Bos taurus PNPLA6 (Patatin like phospholipase domain containing 6)

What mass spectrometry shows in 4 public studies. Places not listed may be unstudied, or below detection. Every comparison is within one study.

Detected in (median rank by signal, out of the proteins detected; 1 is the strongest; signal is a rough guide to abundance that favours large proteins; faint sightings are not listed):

  kidney  no. 1300 of 5200 (1 study)
  arcuate nucleus  no. 1800 of 4300 (1 study)
  granulosa cells  no. 2200 of 4100 (1 study)
  anterior pituitary  no. 2300 of 3800 (1 study)